Bos taurus UBE2N Ubiquitin-conjugating enzyme E2 N

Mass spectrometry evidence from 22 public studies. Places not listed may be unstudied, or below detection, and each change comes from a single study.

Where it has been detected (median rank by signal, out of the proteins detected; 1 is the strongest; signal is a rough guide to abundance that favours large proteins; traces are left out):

- submandibular gland | #120 of 3100 (1 study)
- vitreous humor | #170 of 1200 (1 study)
- testis | #330 of 4400 (1 study)
- cumulus cells | #240 of 2100 (1 study)
- endometrial epithelial cells | #250 of 1700 (1 study)
- MDBK cells | #380 of 3100 (1 study)
- MDBK cells (Bos taurus with Caprine alphaherpesvirus 1) | #400 of 3100 (1 study)
- granulosa cells | #500 of 4100 (1 study)
- anterior pituitary | #490 of 3800 (1 study)
- skeletal muscle | #320 of 940 (1 study)
- cerebral cortex | #430 of 1200 (1 study)
- corpus luteum | #560 of 1700 (1 study)
- blastocyst | #670 of 2300 (1 study)
- arcuate nucleus | #1000 of 4300 (1 study)
- milk somatic cells | #660 of 1500 (1 study)
- kidney | #1300 of 5200 (1 study)
- rumen epithelium | #1000 of 3000 (1 study)
- myoblasts | #1800 of 4800 (1 study)

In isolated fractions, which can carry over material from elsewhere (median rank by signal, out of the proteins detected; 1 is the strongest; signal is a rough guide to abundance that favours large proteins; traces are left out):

- vitreous humor, extracellular vesicles | #45 of 970 (1 study)
- lens cortex, insoluble fraction | #240 of 1200 (1 study)
- rod outer segments, membranes | #460 of 2900 (1 study)
- uterine fluid, extracellular vesicles | #400 of 2100 (1 study)
- heart, mitochondria | #600 of 3500 (1 study)

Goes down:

- injury plus cytokines vs untreated — culture medium of knee articular cartilage explants from 1-2-week-old calves — 1.8-fold (n=3)

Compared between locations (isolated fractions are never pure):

- outer cortex region 1 vs outer cortex region 2 — insoluble fraction of lens cortex fiber cells from bovine lenses — 1.6-fold lower (n=4)
- outer cortex region 2 vs inner cortex — insoluble fraction of lens cortex fiber cells from bovine lenses — 2.3-fold lower (n=4)